# GFP-RPB1 interactors in UV-irradiated human cells

RPB1 (POLR2A) is the largest, catalytic subunit of RNA polymerase II. GFP-tagged RPB1 was expressed in wild-type human cells, which were irradiated with 20 J/m2 UV-C and allowed to recover for 1 h. The tagged polymerase was captured on GFP-Trap beads and compared with blocked beads incubated with the same irradiated extracts.

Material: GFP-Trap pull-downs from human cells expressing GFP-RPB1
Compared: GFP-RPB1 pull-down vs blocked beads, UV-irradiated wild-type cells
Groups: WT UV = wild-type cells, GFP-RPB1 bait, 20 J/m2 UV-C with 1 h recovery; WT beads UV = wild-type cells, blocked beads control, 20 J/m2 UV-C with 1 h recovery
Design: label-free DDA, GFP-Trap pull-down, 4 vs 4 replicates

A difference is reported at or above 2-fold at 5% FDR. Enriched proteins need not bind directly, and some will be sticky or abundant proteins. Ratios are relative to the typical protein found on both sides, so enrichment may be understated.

Of 1290 proteins compared, 77 were enriched.

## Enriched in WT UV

| Gene | Protein name | Factor |
| --- | --- | --- |
| RPAP2 | Putative RNA polymerase II subunit B1 CTD phosphatase RPAP2 | 5300-fold |
| POLR2M | DNA-directed RNA polymerase II subunit GRINL1A | 3100-fold |
| RECQL5 | ATP-dependent DNA helicase Q5 | 1500-fold |
| POLR2J/POLR2J3/POLR2J2 | DNA-directed RNA polymerase II subunit RPB11-a | 1000-fold |
| GPN1 | GPN-loop GTPase 1 | 680-fold |
| RPRD1B | Regulation of nuclear pre-mRNA domain-containing protein 1B | 450-fold |
| POLR2D | DNA-directed RNA polymerase II subunit RPB4 | 400-fold |
| RPAP3 | RNA polymerase II-associated protein 3 | 210-fold |
| POLR2C | DNA-directed RNA polymerase II subunit RPB3 | 200-fold |
| POLR2A | DNA-directed RNA polymerase II subunit RPB1 | 180-fold |
| POLR2L | DNA-directed RNA polymerases I, II, and III subunit RPABC5 | 160-fold |
| POLR2B | DNA-directed RNA polymerase II subunit RPB2 | 150-fold |
| POLR2E | DNA-directed RNA polymerases I, II, and III subunit RPABC1 | 130-fold |
| POLR2G | DNA-directed RNA polymerase II subunit RPB7 | 130-fold |
| RPRD1A | Regulation of nuclear pre-mRNA domain-containing protein 1A | 79-fold |
| URI1 | Unconventional prefoldin RPB5 interactor 1 | 40-fold |
| POLR2H | DNA-directed RNA polymerases I, II, and III subunit RPABC3 | 33-fold |
| RPRD2 | Regulation of nuclear pre-mRNA domain-containing protein 2 | 30-fold |
| PIH1D1 | PIH1 domain-containing protein 1 | 29-fold |
| WWP2 | NEDD4-like E3 ubiquitin-protein ligase WWP2 | 25-fold |
| ASDURF | ASNSD1 upstream open reading frame protein | 17-fold |
| MED28 | Mediator of RNA polymerase II transcription subunit 28 | 16-fold |
| MED16 | Mediator of RNA polymerase II transcription subunit 16 | 15-fold |
| MED23 | Mediator of RNA polymerase II transcription subunit 23 | 11-fold |
| MED26 | Mediator of RNA polymerase II transcription subunit 26 | 11-fold |
| INTS1 | Integrator complex subunit 1 | 9.7-fold |
| PFDN2 | Prefoldin subunit 2 | 9.1-fold |
| PFDN6 | Prefoldin subunit 6 | 8.1-fold |
| POLR2I | DNA-directed RNA polymerase II subunit RPB9 | 7.7-fold |
| MED17 | Mediator of RNA polymerase II transcription subunit 17 | 7.4-fold |
| SUPT6H | Transcription elongation factor SPT6 | 7-fold |
| MED15 | Mediator of RNA polymerase II transcription subunit 15 | 6.1-fold |
| MED24 | Mediator of RNA polymerase II transcription subunit 24 | 5.5-fold |
| PHRF1 | PHD and RING finger domain-containing protein 1 | 4.4-fold |
| RUVBL1 | RuvB-like 1 | 3.8-fold |
| UXT | Protein UXT | 3.6-fold |
| SCAF11 | Protein SCAF11 | 3.5-fold |
| BZW1 | eIF5-mimic protein 2 | 3.4-fold |
| PCMT1 | Protein-L-isoaspartate(D-aspartate) O-methyltransferase | 3.3-fold |
| SCAF1 | Splicing factor, arginine/serine-rich 19 | 3.3-fold |
| DNAJA2 | DnaJ homolog subfamily A member 2 | 3-fold |
| RUVBL2 | RuvB-like 2 | 3-fold |
| CTR9 | RNA polymerase-associated protein CTR9 homolog | 2.5-fold |
| DNAJA1 | DnaJ homolog subfamily A member 1 | 2.5-fold |
| GSTP1 | Glutathione S-transferase P | 2.3-fold |
| RCN2 | Reticulocalbin-2 | 2.3-fold |
| PAF1 | RNA polymerase II-associated factor 1 homolog | 2.2-fold |
| TMED10 | Transmembrane emp24 domain-containing protein 10 | 2.2-fold |
| ARL6IP5 | PRA1 family protein 3 | 2.1-fold |
| SEC61B | Protein transport protein Sec61 subunit beta | 2.1-fold |
| PDIA6 | Protein disulfide-isomerase A6 | 2.1-fold |
| ERGIC1 | Endoplasmic reticulum-Golgi intermediate compartment protein 1 | 2.1-fold |
| SKP1 | S-phase kinase-associated protein 1 | 2.1-fold |
| ERCC6 | DNA excision repair protein ERCC-6 | 2-fold |
| VAMP3 | Vesicle-associated membrane protein 3 | 2-fold |

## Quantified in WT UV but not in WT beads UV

| Gene | Name | Replicates detected |
| --- | --- | --- |
| POLR2K | DNA-directed RNA polymerases I, II, and III subunit RPABC4 | 4/4 |
| MED11 | Mediator of RNA polymerase II transcription subunit 11 | 4/4 |
| MED21 | Mediator of RNA polymerase II transcription subunit 21 | 4/4 |
| MED27 | Mediator of RNA polymerase II transcription subunit 27 | 4/4 |
| MED20 | Mediator of RNA polymerase II transcription subunit 20 | 4/4 |
| MED6 | Mediator of RNA polymerase II transcription subunit 6 | 4/4 |
| MED8 | Mediator of RNA polymerase II transcription subunit 8 | 4/4 |
| MED10 | Mediator of RNA polymerase II transcription subunit 10 | 4/4 |
| MED30 | Mediator of RNA polymerase II transcription subunit 30 | 4/4 |
| ARMC5 | Armadillo repeat-containing protein 5 | 4/4 |
| MED31 | Mediator of RNA polymerase II transcription subunit 31 | 4/4 |
| MED22 | Mediator of RNA polymerase II transcription subunit 22 | 4/4 |
| MED29 | Mediator of RNA polymerase II transcription subunit 29 | 4/4 |
| POLR1A | DNA-directed RNA polymerase I subunit RPA1 | 4/4 |
| TIMM23B/TIMM23 | Mitochondrial import inner membrane translocase subunit Tim23B | 4/4 |
| STEAP3 | Metalloreductase STEAP3 | 4/4 |
| PCF11 | Pre-mRNA cleavage complex 2 protein Pcf11 | 4/4 |
| RNGTT | mRNA-capping enzyme | 4/4 |
| INTS12 | Integrator complex subunit 12 | 4/4 |
| CTDP1 | RNA polymerase II subunit A C-terminal domain phosphatase | 4/4 |
| SPTLC2 | Serine palmitoyltransferase 2 | 4/4 |
| GLMN | Glomulin | 4/4 |

The enriched set covers essentially the whole RNA polymerase II core, together with many Mediator subunits and the Integrator subunits INTS1 and INTS12. RPAP2, an RPB1 tail phosphatase, and RECQL5 are also strongly enriched. Polymerase assembly factors are prominent too: the GTPase GPN1, and RPAP3, PIH1D1, URI1, RUVBL1/2 and prefoldins PFDN2 and PFDN6, which form the R2TP/prefoldin-like chaperone that builds the polymerase in the cytoplasm.